## PROCR Protein C receptor in Sus scrofa

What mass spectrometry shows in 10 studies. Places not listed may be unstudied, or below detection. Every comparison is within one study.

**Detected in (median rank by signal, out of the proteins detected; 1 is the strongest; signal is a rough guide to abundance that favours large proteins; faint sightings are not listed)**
• blood plasma | rank 220 of 1000 (1 study)
• heart | rank 760 of 2400 (1 study)
• lung | rank 1700 of 4600 (1 study)
• left atrium | rank 2600 of 5200 (1 study)
• right atrium | rank 2600 of 5200 (1 study)
• longissimus dorsi muscle | rank 2600 of 5100 (1 study)
• pancreas | rank 3200 of 6900 (1 study)
• lung | rank 3500 of 6100 (1 study)
• anterior pituitary cells | rank 4400 of 6400 (1 study)

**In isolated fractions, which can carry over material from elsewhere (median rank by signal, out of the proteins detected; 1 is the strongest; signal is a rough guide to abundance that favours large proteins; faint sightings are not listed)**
• seminal plasma, extracellular vesicles | rank 150 of 1700 (2 studies, 140 to 170)

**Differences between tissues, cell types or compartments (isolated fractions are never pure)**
• heart tissue biopsies of pigs; left atrium vs left ventricle: 6.5-fold higher (n=3)